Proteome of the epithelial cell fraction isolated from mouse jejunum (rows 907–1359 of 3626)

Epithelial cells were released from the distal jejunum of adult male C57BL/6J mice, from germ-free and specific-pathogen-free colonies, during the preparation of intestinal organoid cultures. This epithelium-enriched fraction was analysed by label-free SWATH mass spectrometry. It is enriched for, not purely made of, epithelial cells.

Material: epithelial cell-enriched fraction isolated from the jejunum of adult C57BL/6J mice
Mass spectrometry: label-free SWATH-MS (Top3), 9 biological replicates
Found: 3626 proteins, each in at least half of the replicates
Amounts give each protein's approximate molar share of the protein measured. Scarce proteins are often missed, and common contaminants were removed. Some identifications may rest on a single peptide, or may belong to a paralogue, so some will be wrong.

Vars1 [Q9Z1Q9]; 0.022%
Tpt1 [P63028]; 0.022%
Akr7a2 [Q8CG76]; 0.022%
Emc1 [Q8C7X2]; 0.022%
Iars2 [Q8BIJ6]; 0.022%
Clpp [O88696]; 0.022%
Rpl9 [P51410]; 0.022%
Numa1 [E9Q7G0]; 0.022%
Psmc3 [O88685]; 0.022%
Mrps23 [Q8VE22]; 0.022%
Abhd14b [Q8VCR7]; 0.022%
Atad1 [Q9D5T0]; 0.022%
Pfkp [Q9WUA3]; 0.022%
Nhsl1 [Q8CAF4]; 0.022%
Lamp2 [P17047]; 0.022%
Timm44 [O35857]; 0.022%
Cct7 [P80313]; 0.022%
Gars1 [Q9CZD3]; 0.022%
Psma2 [P49722]; 0.022%
Papola [Q61183]; 0.022%
Sdhc [Q9CZB0]; 0.022%
Matr3 [Q8K310]; 0.022%
Dsc2 [P55292]; 0.021%
Cisd3 [B1AR13]; 0.021%
Casp7 [P97864]; 0.021%
Apeh [Q8R146]; 0.021%
Tpp2 [Q64514]; 0.021%
Ebp [P70245]; 0.021%
Rtn4 [Q99P72]; 0.021%
Khdrbs1 [Q60749]; 0.021%
Rbm3 [O89086]; 0.021%
Nop58 [Q6DFW4]; 0.021%
Rbm25 [B2RY56]; 0.021%
Cisd2 [Q9CQB5]; 0.021%
Iqgap1 [Q9JKF1]; 0.021%
Pnn [O35691]; 0.021%
Slirp [Q9D8T7]; 0.021%
Tfam [P40630]; 0.021%
Cd38 [P56528]; 0.021%
Glo1 [Q9CPU0]; 0.021%
Bub3 [Q9WVA3]; 0.021%
Ndufb5 [Q9CQH3]; 0.021%
Cxadr [P97792]; 0.021%
Pdcd10 [Q8VE70]; 0.021%
Cbx3 [P23198]; 0.021%
Tmem33 [Q9CR67]; 0.021%
Pgm2 [Q7TSV4]; 0.021%
Prpf8 [Q99PV0]; 0.021%
Napa [Q9DB05]; 0.021%
Rtcb [Q99LF4]; 0.021%
Sgpl1 [Q8R0X7]; 0.021%
Man2a1 [P27046]; 0.021%
Ddx1 [Q91VR5]; 0.021%
Pgls [Q9CQ60]; 0.021%
Fubp1 [Q91WJ8]; 0.021%
Col1a1 [P11087]; 0.021%
Ywhag [P61982]; 0.021%
Anks4b [Q8K3X6]; 0.021%
Tra2b [P62996]; 0.021%
Rps17 [P63276]; 0.021%
Plpbp [Q9Z2Y8]; 0.021%
Mrpl38 [Q8K2M0]; 0.021%
Eif3a [P23116]; 0.02%
Mpdu1 [Q9R0Q9]; 0.02%
Lamp1 [P11438]; 0.02%
Scfd1 [Q8BRF7]; 0.02%
Acly [Q91V92]; 0.02%
Cad [B2RQC6]; 0.02%
Rab25 [Q9WTL2]; 0.02%
Arhgef40 [Q3UPH7]; 0.02%
Rab5c [P35278]; 0.02%
Prkar2a [P12367]; 0.02%
Ddb1 [Q3U1J4]; 0.02%
Tmt1b [Q9DD20]; 0.02%
Atp5mj [P56379]; 0.02%
Tff3 [Q62395]; 0.02%
Ssb [P32067]; 0.02%
Ywhab [Q9CQV8]; 0.02%
Tcerg1 [Q8CGF7]; 0.02%
Serbp1 [Q9CY58]; 0.02%
Ranbp2 [Q9ERU9]; 0.02%
Timm9 [Q9WV98]; 0.02%
Ndufa5 [Q9CPP6]; 0.02%
Cast [P51125]; 0.02%
Cope [O89079]; 0.02%
Ap2s1 [P62743]; 0.02%
Xdh [Q00519]; 0.02%
Llgl2 [Q3TJ91]; 0.02%
Nsfl1c [Q9CZ44]; 0.02%
Papss1 [Q60967]; 0.02%
Mecr [Q9DCS3]; 0.02%
Pon2 [Q62086]; 0.02%
Lclat1 [Q3UN02]; 0.02%
Gnai2 [P08752]; 0.02%
Rpl39 [P62892]; 0.02%
Lamb2 [Q61292]; 0.02%
Rpl38 [Q9JJI8]; 0.02%
Mybbp1a [Q7TPV4]; 0.02%
Cask [O70589]; 0.02%
Ctss [O70370]; 0.02%
Rps27a [P62983]; 0.02%
Psmd13 [Q9WVJ2]; 0.02%
Ppp1r7 [Q3UM45]; 0.02%
Gng5 [Q80SZ7]; 0.019%
Timm50 [Q9D880]; 0.019%
Myo5b [P21271]; 0.019%
Tmco1 [Q921L3]; 0.019%
Pdcd5 [P56812]; 0.019%
Map1b [P14873]; 0.019%
Tln1 [P26039]; 0.019%
Rab1b [Q9D1G1]; 0.019%
Glb1 [P23780]; 0.019%
Filip1 [Q9CS72]; 0.019%
Ywhaq [P68254]; 0.019%
Caprin1 [Q60865]; 0.019%
Tbl2 [Q9R099]; 0.019%
Ppp1cb [P62141]; 0.019%
FAM120A [Q6A0A9]; 0.019%
Pmpca [Q9DC61]; 0.019%
Cand1 [Q6ZQ38]; 0.019%
Sart3 [Q9JLI8]; 0.019%
G6pdx [Q00612]; 0.019%
Gsdme [Q9Z2D3]; 0.019%
Thada [A8C756]; 0.019%
Gpd1l [Q3ULJ0]; 0.019%
Cept1 [Q8BGS7]; 0.019%
Tpd52 [Q62393]; 0.019%
Capn1 [O35350]; 0.019%
Ddt [O35215]; 0.019%
Acot8 [P58137]; 0.019%
Puf60 [Q3UEB3]; 0.019%
Ppp1r1b [Q60829]; 0.019%
Atp2a3 [Q64518]; 0.019%
Kif5b [Q61768]; 0.019%
Pccb [Q99MN9]; 0.019%
Cdc42 [P60766]; 0.019%
Snw1 [Q9CSN1]; 0.019%
Endog [O08600]; 0.019%
Acin1 [Q9JIX8]; 0.019%
Ndufa11 [Q9D8B4]; 0.019%
Anp32a [O35381]; 0.019%
Mtx1 [P47802]; 0.019%
Mta2 [Q9R190]; 0.019%
Upf1 [Q9EPU0]; 0.019%
Lsm3 [P62311]; 0.019%
Pecr [Q99MZ7]; 0.019%
Snrpa [Q62189]; 0.019%
Acsl1 [P41216]; 0.019%
Ccar2 [Q8VDP4]; 0.018%
Fam234a [Q8C0Z1]; 0.018%
Csnk2a1 [Q60737]; 0.018%
Rb1cc1 [Q9ESK9]; 0.018%
Rpl37a [P61514]; 0.018%
Tf [Q921I1]; 0.018%
Tmem11 [Q8BK08]; 0.018%
Gmppb [Q8BTZ7]; 0.018%
S100a6 [P14069]; 0.018%
Ddx39b [Q9Z1N5]; 0.018%
Pcca [Q91ZA3]; 0.018%
Ptgr3 [Q8BGC4]; 0.018%
Ano6 [Q6P9J9]; 0.018%
Ccdc171 [E9Q1U1]; 0.018%
Sar1b [Q9CQC9]; 0.018%
Impa1 [O55023]; 0.018%
Tpr [F6ZDS4]; 0.018%
Sec23a [Q01405]; 0.018%
Wasf2 [Q8BH43]; 0.018%
Uso1 [Q9Z1Z0]; 0.018%
Papss2 [O88428]; 0.018%
Gpat3 [Q8C0N2]; 0.018%
Mme [Q61391]; 0.018%
Purb [O35295]; 0.018%
Pdlim2 [Q8R1G6]; 0.018%
Chgb [P16014]; 0.018%
Glg1 [Q61543]; 0.018%
Actn1 [Q7TPR4]; 0.018%
Cyp2s1 [Q9DBX6]; 0.018%
Hdgf [P51859]; 0.018%
Gstm3 [P19639]; 0.018%
Cpox [P36552]; 0.018%
Aldh5a1 [Q8BWF0]; 0.018%
Sf3a3 [Q9D554]; 0.018%
Elob [P62869]; 0.018%
Upp1 [P52624]; 0.018%
Prpf3 [Q922U1]; 0.018%
Fkbp1a [P26883]; 0.018%
Anxa7 [Q07076]; 0.018%
Clint1 [Q99KN9]; 0.018%
Psmb6 [Q60692]; 0.018%
Gk [Q64516]; 0.018%
Ndufb7 [Q9CR61]; 0.018%
Rdh7 [O88451]; 0.018%
Mars1 [Q68FL6]; 0.018%
Ppa2 [Q91VM9]; 0.018%
Tpm1 [P58771]; 0.018%
Micu1 [Q8VCX5]; 0.018%
Sec24a [Q3U2P1]; 0.018%
Tmem236 [A2ARJ3]; 0.018%
Nudt21 [Q9CQF3]; 0.018%
Hsd17b2 [P51658]; 0.018%
Actl6a [Q9Z2N8]; 0.017%
Fdps [Q920E5]; 0.017%
Abcb7 [Q61102]; 0.017%
Glrx5 [Q80Y14]; 0.017%
Glod4 [Q9CPV4]; 0.017%
Pmm2 [Q9Z2M7]; 0.017%
Irgm1 [Q60766]; 0.017%
Slc25a13 [Q9QXX4]; 0.017%
Smu1 [Q3UKJ7]; 0.017%
Copz1 [P61924]; 0.017%
Mrps22 [Q9CXW2]; 0.017%
Trpm4 [Q7TN37]; 0.017%
Srrm2 [Q8BTI8]; 0.017%
Gcdh [Q60759]; 0.017%
Eif4b [Q8BGD9]; 0.017%
Eprs1 [Q8CGC7]; 0.017%
Stx12 [Q9ER00]; 0.017%
Lgals6 [O54891]; 0.017%
Clptm1 [Q8VBZ3]; 0.017%
Bzw1 [Q9CQC6]; 0.017%
Septin5 [Q9Z2Q6]; 0.017%
Prkcd [P28867]; 0.017%
Raver1 [Q9CW46]; 0.017%
Rangap1 [P46061]; 0.017%
Csnk2b [P67871]; 0.017%
Tfrc [Q62351]; 0.017%
Picalm [Q7M6Y3]; 0.017%
Gss [P51855]; 0.017%
Itpr3 [P70227]; 0.017%
Atp13a1 [Q9EPE9]; 0.017%
Tagln [P37804]; 0.017%
Ilf2 [Q9CXY6]; 0.017%
Dnaja3 [Q99M87]; 0.017%
Chmp3 [Q9CQ10]; 0.017%
Idi1 [P58044]; 0.017%
U2af1 [Q9D883]; 0.017%
Smim24 [Q0VG18]; 0.017%
Dync1i2 [O88487]; 0.017%
Ssr3 [Q9DCF9]; 0.017%
Mrpl18 [Q9CQL5]; 0.017%
Gfm1 [Q8K0D5]; 0.017%
RTRAF [Q9CQE8]; 0.017%
Tmsb4x [P20065]; 0.017%
Bclaf1 [Q8K019]; 0.017%
Celf1 [P28659]; 0.017%
Itga6 [Q61739]; 0.017%
Pigr [O70570]; 0.017%
Ccar1 [Q8CH18]; 0.017%
Synm [Q70IV5]; 0.017%
Asah2 [Q9JHE3]; 0.017%
Nt5c [Q9JM14]; 0.017%
Ranbp1 [P34022]; 0.017%
Tomm22 [Q9CPQ3]; 0.017%
Atp6v0d1 [P51863]; 0.017%
Aldh1a7 [O35945]; 0.017%
Aprt [P08030]; 0.017%
Pnpt1 [Q8K1R3]; 0.017%
Api5 [O35841]; 0.017%
Crot [Q9DC50]; 0.017%
Pcbd1 [P61458]; 0.017%
Ik [Q9Z1M8]; 0.017%
Cacna1s [Q02789]; 0.017%
Slc2a2 [P14246]; 0.017%
Apoa4 [P06728]; 0.017%
Mrps30 [Q9D0G0]; 0.017%
Ndufb3 [Q9CQZ6]; 0.016%
Rad23b [P54728]; 0.016%
Srsf6 [Q3TWW8]; 0.016%
Xpo1 [Q6P5F9]; 0.016%
Txnl1 [Q8CDN6]; 0.016%
Sfn [O70456]; 0.016%
Dglucy [Q8BH86]; 0.016%
Tmed2 [Q9R0Q3]; 0.016%
Ckb [Q04447]; 0.016%
Ppm1g [Q61074]; 0.016%
Hsd17b8 [P50171]; 0.016%
Mapk1 [P63085]; 0.016%
Psmb7 [P70195]; 0.016%
Dhfr [P00375]; 0.016%
Arf4 [P61750]; 0.016%
Dpysl2 [O08553]; 0.016%
Spryd4 [Q91WK1]; 0.016%
Smc1a [Q9CU62]; 0.016%
Ide [Q9JHR7]; 0.016%
Cyp2c55 [Q9D816]; 0.016%
Ist1 [Q9CX00]; 0.016%
Arl8b [Q9CQW2]; 0.016%
Fdx1 [P46656]; 0.016%
Eif5a [P63242]; 0.016%
Rdh11 [Q9QYF1]; 0.016%
Dnaja1 [P63037]; 0.016%
Vps35 [Q9EQH3]; 0.016%
Mrpl9 [Q99N94]; 0.016%
Atp6v1e1 [P50518]; 0.016%
Clpx [Q9JHS4]; 0.016%
Gvin1 [Q80SU7]; 0.016%
Prdx4 [O08807]; 0.016%
Psmd12 [Q9D8W5]; 0.016%
Ndufs6 [P52503]; 0.016%
Spcs2 [Q9CYN2]; 0.016%
Srsf10 [Q9R0U0]; 0.016%
Psmd8 [Q9CX56]; 0.016%
Pzp [Q61838]; 0.016%
Dnm2 [P39054]; 0.016%
Dbt [P53395]; 0.016%
Nlrp6 [Q91WS2]; 0.016%
Snx2 [Q9CWK8]; 0.016%
Acy1 [Q99JW2]; 0.016%
Mccc1 [Q99MR8]; 0.016%
Col6a4 [A2AX52]; 0.016%
Gsta4 [P24472]; 0.016%
Hprt1 [P00493]; 0.016%
Pafah1b3 [Q61205]; 0.016%
Mrpl13 [Q9D1P0]; 0.016%
Ecpas [Q6PDI5]; 0.016%
Erh [P84089]; 0.016%
Acp1 [Q9D358]; 0.016%
Eif2s3x [Q9Z0N1]; 0.016%
Gart [Q64737]; 0.016%
Tmlhe [Q91ZE0]; 0.016%
Apmap [Q9D7N9]; 0.016%
Pdcd4 [Q61823]; 0.015%
Acad8 [Q9D7B6]; 0.015%
Bzw2 [Q91VK1]; 0.015%
Cdc42bpb [Q7TT50]; 0.015%
Sumo1 [P63166]; 0.015%
Ap1m2 [Q9WVP1]; 0.015%
Poldip2 [Q91VA6]; 0.015%
Mccc2 [Q3ULD5]; 0.015%
Cavin2 [Q63918]; 0.015%
Epb41l2 [O70318]; 0.015%
Nop2 [Q922K7]; 0.015%
Ap2a1 [P17426]; 0.015%
Ppp1r12a [Q9DBR7]; 0.015%
Alg5 [Q9DB25]; 0.015%
Pura [P42669]; 0.015%
Top2b [Q64511]; 0.015%
Yars1 [Q91WQ3]; 0.015%
Vamp8 [O70404]; 0.015%
Pgrmc2 [Q80UU9]; 0.015%
Cenpp [Q9CZ92]; 0.015%
Mtdh [Q80WJ7]; 0.015%
Ybx1 [P62960]; 0.015%
Coro1a [O89053]; 0.015%
Copg1 [Q9QZE5]; 0.015%
Lamtor1 [Q9CQ22]; 0.015%
Eif3l [Q8QZY1]; 0.015%
Mrto4 [Q9D0I8]; 0.015%
Arfgap2 [Q99K28]; 0.015%
Rpl10 [Q6ZWV3]; 0.015%
Preb [Q9WUQ2]; 0.015%
Soat2 [O88908]; 0.015%
Tcof1 [O08784]; 0.015%
Slc25a12 [Q8BH59]; 0.015%
Psmc6 [P62334]; 0.015%
Npepps [Q11011]; 0.015%
Cpsf6 [Q6NVF9]; 0.015%
Rer1 [Q9CQU3]; 0.015%
Btnl1 [Q7TST0]; 0.015%
Dap3 [Q9ER88]; 0.015%
Capns1 [O88456]; 0.015%
Tpd52l2 [Q9CYZ2]; 0.015%
Top2a [Q01320]; 0.015%
Fam136a [Q9CR98]; 0.015%
Pgp [Q8CHP8]; 0.015%
Atp8b1 [Q148W0]; 0.015%
Pdlim5 [Q8CI51]; 0.015%
Myg1 [Q9JK81]; 0.015%
Lcp1 [Q61233]; 0.015%
Nolc1 [E9Q5C9]; 0.015%
Man2b2 [O54782]; 0.015%
Auh [Q9JLZ3]; 0.015%
Cdc5l [Q6A068]; 0.015%
Ostc [Q78XF5]; 0.015%
Son [Q9QX47]; 0.015%
Gstm1 [P10649]; 0.015%
Sec13 [Q9D1M0]; 0.015%
Shtn1 [Q8K2Q9]; 0.015%
Psmb8 [P28063]; 0.015%
Ddx46 [Q569Z5]; 0.015%
Ola1 [Q9CZ30]; 0.015%
Rhoa [Q9QUI0]; 0.015%
Gfus [P23591]; 0.015%
Grhpr [Q91Z53]; 0.015%
Dnajc7 [Q9QYI3]; 0.015%
Ppp1ca [P62137]; 0.015%
Rab11b [P46638]; 0.015%
Apool [Q78IK4]; 0.015%
Mcm6 [P97311]; 0.015%
Nudt19 [P11930]; 0.015%
Fxr1 [Q61584]; 0.015%
Cox6a1 [P43024]; 0.014%
Pycr3 [Q9DCC4]; 0.014%
Aadac [Q99PG0]; 0.014%
Pdzd11 [Q9CZG9]; 0.014%
Dctn3 [Q9Z0Y1]; 0.014%
Cmbl [Q8R1G2]; 0.014%
C1qbp [O35658]; 0.014%
Msh2 [P43247]; 0.014%
Hmgcs1 [Q8JZK9]; 0.014%
Blvra [Q9CY64]; 0.014%
Sf3b6 [P59708]; 0.014%
Guca2b [O09051]; 0.014%
Sart1 [Q9Z315]; 0.014%
Sdf2l1 [Q9ESP1]; 0.014%
Nipsnap2 [O55126]; 0.014%
Bcat2 [O35855]; 0.014%
Ndufb2 [Q9CPU2]; 0.014%
Tgm2 [P21981]; 0.014%
Eif3i [Q9QZD9]; 0.014%
Gnl3 [Q8CI11]; 0.014%
Prxl2a [Q9CYH2]; 0.014%
Gale [Q8R059]; 0.014%
Mmut [P16332]; 0.014%
Hm13 [Q9D8V0]; 0.014%
Vwa8 [Q8CC88]; 0.014%
Impdh2 [P24547]; 0.014%
Prpf6 [Q91YR7]; 0.014%
Spr [Q64105]; 0.014%
Erbin [Q80TH2]; 0.014%
Actr1a [P61164]; 0.014%
Bche [Q03311]; 0.014%
Znf207 [Q9JMD0]; 0.014%
Sars1 [P26638]; 0.014%
Nsun2 [Q1HFZ0]; 0.014%
Usp7 [Q6A4J8]; 0.014%
Cavin1 [O54724]; 0.014%
Echdc1 [Q9D9V3]; 0.014%
Eif3f [Q9DCH4]; 0.014%
Srsf5 [O35326]; 0.014%
Pabpn1 [Q8CCS6]; 0.014%
Hspa4l [P48722]; 0.014%
Rbm8a [Q9CWZ3]; 0.014%
Myof [Q69ZN7]; 0.014%
Tes [P47226]; 0.014%
Cracd [Q5PR69]; 0.014%
H2-T3 [P14432]; 0.014%
Nampt [Q99KQ4]; 0.014%
Mpc2 [Q9D023]; 0.014%
Stx7 [O70439]; 0.014%
Tmed5 [Q9CXE7]; 0.014%
Smarca5 [Q91ZW3]; 0.014%
Septin7 [O55131]; 0.014%
Tsfm [Q9CZR8]; 0.014%
Dctn1 [O08788]; 0.014%
Ociad1 [Q9CRD0]; 0.014%
Lsm8 [Q6ZWM4]; 0.014%
Adh5 [P28474]; 0.014%
Etf1 [Q8BWY3]; 0.014%
Aqp1 [Q02013]; 0.014%
Itga2 [Q62469]; 0.014%
Taco1 [Q8K0Z7]; 0.014%
Mrpl11 [Q9CQF0]; 0.014%